# Protein changes in Arabidopsis thaliana seedlings after 16 hours of flg22

Arabidopsis thaliana Col-0 seedlings, grown for 10 days in liquid medium, were treated with 1 µM flg22 for 16 hours and compared with untreated seedlings. flg22 is the immunogenic epitope of bacterial flagellin, and its perception by FLS2 triggers pattern-triggered immunity, including the production of defence metabolites. A chosen set of proteins was measured by targeted parallel reaction monitoring.

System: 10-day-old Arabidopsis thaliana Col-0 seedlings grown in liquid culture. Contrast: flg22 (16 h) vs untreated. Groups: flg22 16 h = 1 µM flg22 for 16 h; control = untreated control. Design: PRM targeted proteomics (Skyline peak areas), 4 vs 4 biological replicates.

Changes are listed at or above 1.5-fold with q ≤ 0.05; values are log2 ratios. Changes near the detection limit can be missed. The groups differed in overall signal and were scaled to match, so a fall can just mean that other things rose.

Of 71 proteins compared, 14 were higher and 10 lower in “flg22 16 h” than in “control”.

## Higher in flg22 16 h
TSB1 (Tryptophan synthase beta chain 1, chloroplastic): +2.5, 4/4 agree, q=5e-07; CYP83B1 (Cytochrome P450 83B1): +2.2, 4/4 agree, q=5e-07; PAL1 (Phenylalanine ammonia-lyase 1): +2.1, 4/4 agree, q=5e-07; SOT16 (Cytosolic sulfotransferase 16): +1.9, 4/4 agree, q=5e-07; TSA1 (Tryptophan synthase alpha chain, chloroplastic): +1.6, 4/4 agree, q=3e-06; PAT1 (Anthranilate phosphoribosyltransferase, chloroplastic): +1.5, 4/4 agree, q=5e-07; CYP73A5 (Trans-cinnamate 4-monooxygenase): +1.4, 4/4 agree, q=2e-06; IGPS (Indole-3-glycerol phosphate synthase, chloroplastic): +1.3, 4/4 agree, q=2e-06.
GGP1 (Gamma-glutamyl peptidase 1): +1.3, 4/4 agree, q=0.0003; 4CL1 (4-coumarate--CoA ligase 1): +1.2, 4/4 agree, q=6e-05; UGT74B1 (UDP-glycosyltransferase 74B1): +1.1, 4/4 agree, q=9e-05; NADP-ME2 (NADP-dependent malic enzyme 2): +1.1, 4/4 agree, q=7e-05; AAO1 (Indole-3-acetaldehyde oxidase): +0.8, 4/4 agree, q=0.01; G6PD6 (Glucose-6-phosphate 1-dehydrogenase 6, cytoplasmic): +0.7, 4/4 agree, q=7e-05.

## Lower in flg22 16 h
At5g11770 (NADH dehydrogenase [ubiquinone] iron-sulfur protein 7, mitochondrial): -1.2, 4/4 agree, q=0.0003; SKP1A (SKP1-like protein 1A): -1.1, 4/4 agree, q=2e-05; CYP83A1 (Cytochrome P450 83A1): -0.8, 4/4 agree, q=7e-05; ndhI (NAD(P)H-quinone oxidoreductase subunit I, chloroplastic): -0.8, 4/4 agree, q=0.0003; PTAC14 (Protein PLASTID TRANSCRIPTIONALLY ACTIVE 14): -0.7, 4/4 agree, q=7e-05; LFNR1 (Ferredoxin--NADP reductase, leaf isozyme 1, chloroplastic): -0.7, 4/4 agree, q=0.01; PDH-E1 ALPHA (Pyruvate dehydrogenase E1 component subunit alpha-3, chloroplastic): -0.7, 4/4 agree, q=0.0009; PPD6 (PsbP domain-containing protein 6, chloroplastic): -0.7, 4/4 agree, q=0.02; RCA (Ribulose bisphosphate carboxylase/oxygenase activase, chloroplastic): -0.7, 4/4 agree, q=0.02; GAPA2 (Glyceraldehyde-3-phosphate dehydrogenase GAPA2, chloroplastic): -0.6, 4/4 agree, q=0.002.

Induced proteins cover tryptophan synthesis and the indole glucosinolate branch (TSB1, TSA1, PAT1, IGPS, CYP83B1, SOT16, UGT74B1) as well as phenylpropanoid enzymes (PAL1, CYP73A5, 4CL1). The aliphatic glucosinolate enzyme CYP83A1 and several chloroplast proteins, such as RCA, LFNR1 and GAPA2, decrease modestly. This fits the shift away from photosynthesis that is often seen during immune responses.